## LOC100783650 26S proteasome regulatory subunit 6B homolog in Glycine max

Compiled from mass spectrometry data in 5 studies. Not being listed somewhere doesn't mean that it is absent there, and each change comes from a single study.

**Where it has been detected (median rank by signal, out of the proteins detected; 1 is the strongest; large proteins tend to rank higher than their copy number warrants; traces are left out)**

- radicle: no. 390 of 3100 (1 study)
- leaf: no. 1300 of 7200 (1 study)
- seed: no. 930 of 3500 (1 study)
- alternative protein food: no. 1100 of 4300 (1 study)
- root: no. 3000 of 5500 (1 study)